Title: MSMEG_4141 (Luciferase-like domain-containing protein), Mycolicibacterium smegmatis

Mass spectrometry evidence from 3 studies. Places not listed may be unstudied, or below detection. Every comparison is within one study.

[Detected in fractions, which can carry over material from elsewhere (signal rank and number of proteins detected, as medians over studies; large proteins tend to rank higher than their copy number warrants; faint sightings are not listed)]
• cultured cells, ribosomes [#830 of 3100 (1 study)]

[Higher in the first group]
• zinc-limited vs zinc-replete medium, in Mycolicibacterium smegmatis mc2155 wild-type cultures: quantified only in WT zinc-limited (n=3)

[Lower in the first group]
• heat shock 45 °C for 3 h vs 37 °C, wild type, in Mycolicibacterium smegmatis MC2 155 cultures grown in 7H9 medium: 1.8-fold (n=3)